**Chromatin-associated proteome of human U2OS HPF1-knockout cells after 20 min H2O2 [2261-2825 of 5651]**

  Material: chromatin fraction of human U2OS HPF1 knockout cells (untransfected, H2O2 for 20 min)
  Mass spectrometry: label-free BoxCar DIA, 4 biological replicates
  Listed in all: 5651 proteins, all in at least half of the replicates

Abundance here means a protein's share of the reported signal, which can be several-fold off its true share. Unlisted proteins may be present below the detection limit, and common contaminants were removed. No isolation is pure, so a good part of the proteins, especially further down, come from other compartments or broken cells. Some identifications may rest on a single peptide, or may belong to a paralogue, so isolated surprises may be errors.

symbol	abundance (ppm)	detected in
TMED4	44	4/4
GNB4	44	4/4
STAC2	44	4/4
CHID1	44	4/4
NELFB	44	4/4
PLCD3	44	4/4
PDZD11	44	4/4
RAB21	44	4/4
HBS1L	43	4/4
PIP4K2A/PIP4K2B	43	4/4
USP10	43	4/4
PHLDB1	43	4/4
WNT5A	43	4/4
CD40	43	4/4
PRKCI	43	4/4
MICU1	43	4/4
ALDH3A2	43	4/4
BUD23	43	4/4
ARPC1A	43	4/4
FBN1/FBN2	43	4/4
PTGES2	43	4/4
CBX2	43	4/4
BCKDK	43	4/4
MCAT	43	4/4
PFDN2	43	4/4
PFN2	43	4/4
KIF5B	43	4/4
MRPL18	43	4/4
ZNF687/ZNF532	43	4/4
MRC2	43	4/4
COX7A2	43	4/4
VPS4B	43	4/4
COA6	43	4/4
SIRT6	43	4/4
LRRC57	43	4/4
IVD	43	4/4
UQCR10	43	4/4
SCAMP4	43	4/4
KMT2A	42	4/4
POLR1F	42	4/4
ALG2	42	4/4
IST1	42	4/4
AP1B1	42	4/4
SMC5	42	4/4
ALKBH5	42	4/4
CHD1L	42	4/4
DRG1	42	4/4
ZFY/ZFX	42	4/4
TMLHE	42	4/4
GGCX	42	4/4
CIZ1	42	4/4
TOM1	42	4/4
EDIL3	42	4/4
TOLLIP	42	4/4
SETX	42	4/4
NPTN	42	4/4
SIPA1L1	42	4/4
PTPN11	42	4/4
CLASP1	42	4/4
SERPINB7	42	4/4
ABCD3	42	4/4
ERGIC1	42	4/4
PSMD8	42	4/4
LANCL1	42	4/4
HSD17B11	42	4/4
PSMA5	42	4/4
MGA	42	4/4
TCF12	42	4/4
STUB1	42	4/4
DAPK3	42	4/4
PPP2R5C	42	4/4
SCML2	42	4/4
RGPD5	42	4/4
NCOR2	42	4/4
SPTY2D1	42	4/4
PIN1	42	4/4
INTS6	42	4/4
CDV3	42	4/4
EGR1	42	4/4
GNPNAT1	42	4/4
COPB1	41	4/4
BCAT2	41	4/4
PDLIM5	41	4/4
FAM3C	41	4/4
TERF1	41	4/4
LIG4	41	4/4
YEATS4	41	4/4
SRC	41	4/4
LSM14B	41	4/4
TUBB3/TUBB6	41	4/4
PSMD13	41	4/4
ACADSB	41	4/4
REEP5	41	4/4
AGRN	41	4/4
BTF3	41	4/4
LMAN2L	41	4/4
TFAP4	41	4/4
KIF2A/KIF2C	41	4/4
SEC13	41	4/4
NKAPD1	41	4/4
MPP7	41	4/4
ZNF462	41	4/4
SH3GL1	41	4/4
RCOR3/RCOR1	41	4/4
PUS1	41	4/4
HTATIP2	41	4/4
PLEKHG3	41	4/4
UIMC1	41	4/4
ELOC	41	4/4
CRELD2	41	4/4
ACD	41	4/4
CDC27	41	4/4
YJU2	41	4/4
OR10J4	41	4/4
RBM38	41	4/4
KAT6B/KAT6A	41	4/4
CD99	41	4/4
CDC23	41	4/4
AIF1L	40	4/4
SORBS2	40	4/4
MRPL24	40	4/4
DOCK6/DOCK7	40	4/4
LRRC47	40	4/4
RPRD2	40	4/4
MSI2	40	4/4
DBNL	40	4/4
MYCBP	40	4/4
SWAP70	40	4/4
PARVB/PARVA	40	3/4
NECAP1	40	4/4
SLAIN2	40	4/4
ISCA2	40	4/4
MAIP1	40	4/4
ZCCHC9	40	4/4
CDKN1A	40	4/4
FAM120A	40	4/4
CUX1	40	4/4
EIF3M	40	4/4
RHOG	40	4/4
NT5DC3	40	4/4
BLTP2	40	4/4
SLC12A2	40	4/4
PGAM1	40	4/4
ECI2	40	4/4
LSR	40	4/4
L2HGDH	40	4/4
SYNE2	40	4/4
NCAPD2	40	4/4
ZNF740	40	4/4
NOA1	40	4/4
FOXK2	40	4/4
ALDH1A2	40	3/4
SLC27A4	39	4/4
TOMM20	39	4/4
TIMELESS	39	4/4
TIMM10	39	4/4
TBC1D10A	39	4/4
ARCN1	39	4/4
L3MBTL3	39	4/4
EHHADH	39	4/4
PPP3CA	39	4/4
PSMC6	39	4/4
PPP1R13L	39	4/4
TOPBP1	39	4/4
PSMB4	39	4/4
POLG	39	4/4
GTF2IRD1	39	4/4
EHD2	39	4/4
STRN	39	4/4
NDUFS7	39	4/4
RPL37	39	4/4
STXBP2	39	4/4
TLN2	39	4/4
NSMCE4A	39	4/4
UBAP2L	39	4/4
INO80	39	4/4
CENPW	39	4/4
TMEM123	39	4/4
GPR179	39	4/4
RPS27L	39	4/4
ITGAV	39	4/4
EARS2	39	4/4
EPN2	39	4/4
MORC3	39	4/4
SLC52A2	39	4/4
NDUFA7	39	4/4
SCFD1	39	4/4
JADE1	39	4/4
PRCP	39	4/4
MRPL41	39	4/4
PIK3R4	39	4/4
TEF	39	4/4
MRPS30	39	4/4
ARHGEF1	39	4/4
SNAP29	39	4/4
GTF2H2/GTF2H2C	39	4/4
ADD2	39	4/4
ANAPC1	38	4/4
LDB1	38	4/4
DCUN1D5	38	4/4
TRIM5	38	4/4
SCAF8	38	4/4
POLD1	38	4/4
AHCYL1	38	4/4
BCKDHB	38	4/4
KDM5B	38	4/4
QPCTL	38	4/4
ISCU	38	4/4
TFE3	38	4/4
PDLIM2	38	4/4
PIGT	38	4/4
MTCH2	38	4/4
NDUFC2	38	4/4
NPLOC4	38	4/4
CCNL1	38	4/4
VAMP7	38	4/4
STAT1	38	4/4
FAM210A	38	4/4
LIMCH1	38	4/4
POLE	38	4/4
TMEM97	38	4/4
FNBP4	38	4/4
IDH2	38	4/4
LRCH3	37	4/4
ISOC2	37	4/4
TAGLN	37	4/4
CKAP2L	37	4/4
C15orf40	37	4/4
APOE	37	4/4
PSMD4	37	4/4
EDC4	37	4/4
WFS1	37	4/4
ERAL1	37	4/4
DDX19A	37	4/4
PLK1	37	4/4
UPF1	37	4/4
CACTIN	37	4/4
HEBP1	37	4/4
LCLAT1	37	4/4
MIX23	37	4/4
DTNB/DTNA	37	4/4
MRPL33	37	4/4
DNAJC17	37	4/4
CLINT1	37	4/4
SSU72	37	4/4
CTTNBP2NL	37	4/4
MRPS9	37	4/4
MRPL54	37	4/4
TONSL	37	4/4
CENPK	37	4/4
HSPB8	37	4/4
PPIL4	37	4/4
EMC4	37	4/4
OIP5	37	4/4
CAAP1	37	4/4
BRD2	37	4/4
PPP2R2A	37	4/4
LONP2	37	4/4
MDN1	37	4/4
TFCP2/UBP1	37	4/4
DTD1	37	4/4
EIF1AX	36	4/4
PFDN6	36	4/4
CTPS1	36	4/4
PKN2	36	4/4
PRKRIP1	36	4/4
PRPS2	36	4/4
ZCCHC10	36	4/4
TECR	36	4/4
ARHGAP21	36	4/4
ECHDC1	36	4/4
NRM	36	4/4
PARVA	36	4/4
EP300	36	4/4
RAB11FIP1	36	4/4
ABHD11	36	4/4
LEMD2	36	4/4
GUF1	36	4/4
MARS1	36	4/4
TRAPPC3	36	4/4
PIK3C2A	36	4/4
POLD2	36	4/4
STXBP1	36	4/4
SPATS2L	36	4/4
SEMA3C	36	4/4
PPFIBP1	36	4/4
FBXO38	36	4/4
TARS2	36	4/4
MTMR2/CGN	36	4/4
EPS15L1	36	4/4
ALDH16A1	36	4/4
QSOX2	36	4/4
ATP5MF	36	4/4
ARVCF	36	4/4
GLB1	36	4/4
DAGLB	35	4/4
ITGB3BP	35	4/4
CRAT	35	4/4
TTF2	35	4/4
SYNE3	35	3/4
VPS26A	35	4/4
CABIN1	35	4/4
SIN3B	35	4/4
RPP40	35	4/4
LAMC1	35	4/4
TMED2	35	4/4
TSPY2/TSPY3/TSPY4/…	35	4/4
WARS2	35	4/4
ORC5	35	4/4
MED15	35	4/4
TOMM22	35	4/4
ELOF1	35	4/4
TSSC4	35	4/4
FAM32A	35	4/4
PHC3	35	4/4
FKBP9	35	4/4
RCOR1	35	4/4
PDE12	35	4/4
CDH2	35	4/4
TMSB4X	35	4/4
CT45A3/CT45A6/CT45A5/…	35	4/4
DNAJB12	35	4/4
BCORL1	35	4/4
GAS6	35	4/4
NDUFB10	35	4/4
VPS29	35	4/4
RXRB	35	4/4
TPST2	35	4/4
PBXIP1	35	4/4
LMF2	35	4/4
ERI3	34	4/4
ZC3H4	34	4/4
ATIC	34	4/4
MTG1	34	4/4
POGLUT3	34	4/4
FXN	34	4/4
UBE2E1/UBE2E2	34	4/4
PLIN3	34	4/4
ACP2	34	4/4
MCRIP1	34	4/4
ARFGAP1	34	4/4
LARP1	34	4/4
PSMD12	34	4/4
TAF6	34	4/4
RAB33B	34	4/4
CENPP	34	4/4
ACSL4	34	4/4
GCDH	34	4/4
PAK2	34	4/4
ATPAF1	34	4/4
TRIM26	34	4/4
ERC1	34	4/4
EIF3I	34	4/4
CDYL2	34	4/4
CYBC1	34	4/4
CHMP2A	34	4/4
NOTCH2	34	4/4
MEMO1	34	4/4
RAB32	34	4/4
SPIN4	34	4/4
RGS22	34	4/4
NSD1	34	4/4
COA7	34	4/4
NAPG	34	4/4
TTYH3	34	4/4
ERAP1	34	4/4
GSTZ1	34	4/4
POM121C/POM121	34	4/4
CBLL1	34	4/4
UBE2A	33	4/4
CLPTM1L	33	4/4
ABHD12	33	4/4
MBTD1/L3MBTL2	33	4/4
SPATA20	33	4/4
PSME1	33	4/4
TOR1AIP2	33	4/4
MRPL34	33	4/4
CUL1	33	4/4
CLK3	33	4/4
UBP1	33	4/4
GPT2	33	4/4
DENND2A	33	4/4
ZNF524	33	4/4
LAMA5	33	4/4
PDP1	33	4/4
DTX2	33	4/4
PPP2R5E	33	4/4
BABAM1	33	4/4
COTL1	33	4/4
BAG6	33	4/4
RLF	33	4/4
DCUN1D1	33	4/4
FBXW11/BTRC	33	4/4
CDKN2AIP	33	4/4
PSMC4	33	4/4
PPID	33	4/4
SUDS3	33	4/4
JDP2	33	4/4
REPS1	33	4/4
SCD	33	4/4
CNPY4	33	4/4
MRPS15	33	4/4
COL6A1	33	4/4
MAP1B	32	4/4
HDAC3/HDAC1/HDAC2	32	4/4
WDR74	32	4/4
PCGF2	32	4/4
SDE2	32	4/4
CLU	32	4/4
KNOP1	32	4/4
FNDC3A	32	4/4
AP1G1	32	4/4
NCEH1	32	4/4
GMPPB	32	4/4
CADM3	32	4/4
ITCH	32	4/4
LANCL2	32	4/4
CDC16	32	4/4
PHF12	32	4/4
ZNF800	32	4/4
GOLIM4	32	4/4
INTS8	32	4/4
POLRMT	32	4/4
TEFM	32	4/4
MRPL47	32	4/4
EMC10	32	4/4
NVL	32	4/4
TTC1	32	4/4
SLX4	32	4/4
FLOT1	32	4/4
HSDL1	32	4/4
RABL3	32	4/4
ZNF768	32	4/4
CCDC33	32	3/4
MICU2	32	4/4
TPD52L2	32	4/4
RAP1A	32	4/4
SEC23B	31	4/4
ERC2/ERC1	31	4/4
ITGA6	31	4/4
L1RE1	31	4/4
CLASRP	31	4/4
TRIP10	31	4/4
CUL3	31	4/4
MPZL1	31	4/4
PPOX	31	4/4
EDC3	31	4/4
CORO1A/CORO1C	31	4/4
BOD1L1	31	4/4
HSPA14	31	4/4
EMSY	31	4/4
DAG1	31	4/4
LARS1	31	4/4
SELENOF	31	4/4
TIMM9	31	4/4
GTF2B	31	4/4
AARS2	31	4/4
PPIE	31	4/4
VEZF1	31	4/4
CYTH3	31	4/4
LRRFIP1/LRRFIP2	31	4/4
CCDC38	31	4/4
PRR3	31	4/4
TM9SF4	31	4/4
ZMYM2	31	4/4
NUTF2	31	4/4
UTP11	31	4/4
NDUFAF4	31	4/4
SLC25A22	31	4/4
HPSE	31	4/4
ACAA1	31	4/4
FAM162A	31	4/4
AP1M1	31	4/4
MFSD1	31	4/4
CHMP6	31	4/4
MCRS1	31	4/4
MACO1	31	3/4
RASSF8	31	4/4
CPT2	31	4/4
TAF2	31	4/4
CHD7	30	4/4
MICAL2	30	4/4
RNF169	30	4/4
WDR6	30	4/4
OXA1L	30	4/4
DTX3L	30	4/4
WDR55	30	4/4
ZMYM4	30	4/4
PYCR2	30	4/4
NME7	30	4/4
CSPG4	30	4/4
GSTO1	30	4/4
SP3	30	4/4
MRPL20	30	4/4
PPIC	30	4/4
DPYSL2	30	4/4
SCAMP2	30	4/4
KANK2	30	4/4
NKAP	30	4/4
PDCD7	30	4/4
SMPD4	30	4/4
PSMB6	30	4/4
MED17	30	4/4
ITGA3	30	4/4
PUM1/PUM2	30	4/4
ROCK2	30	4/4
HMBOX1	30	4/4
SOAT1	30	4/4
PSMD7	30	4/4
PURA	30	4/4
NSRP1	30	4/4
COL4A1	30	4/4
EMC2	30	4/4
COPE	30	4/4
CHRAC1	30	4/4
NDUFS6	30	4/4
ARMCX1	30	4/4
ILKAP	30	4/4
GMFB	30	4/4
PDCD5	30	4/4
CSNK1E	30	4/4
RBPMS2	30	4/4
MT-ATP6	30	3/4
CNOT1	30	4/4
EXOC7	30	4/4
CLUH	30	4/4
SLC25A4/SLC25A6	30	4/4
DLG5	30	4/4
ACTR1B/ACTR1A	30	4/4
SDAD1	30	4/4
PSMD1	30	4/4
TRIR	29	4/4
CHD8/CHD7	29	4/4
NOP9	29	4/4
LGMN	29	4/4
MRPS35	29	4/4
NTPCR	29	4/4
MYLK3/MYLK4/MYLK2	29	4/4
RNF40	29	4/4
PTMA	29	4/4
POU2F1	29	4/4
PSMA4	29	4/4
NFRKB	29	4/4
CMC1	29	4/4
S100A13	29	4/4
GSK3B	29	4/4
MRPL37	29	4/4
POLD3	29	4/4
C3orf38	29	4/4
BOLA3	29	4/4
WAPL	29	4/4
TAF4	29	4/4
TRPS1	29	4/4
ATP6AP2	29	4/4
PSMD3	29	4/4
EIF4G3/EIF4G1	29	4/4
ZNF106	29	4/4
DHX57/DHX36	29	4/4
MPP2/PALS2	29	4/4
ADAM10	29	4/4
USP46	29	4/4
ACLY	29	4/4
PTMS	29	4/4
PSMD6	29	4/4
ADRM1	29	4/4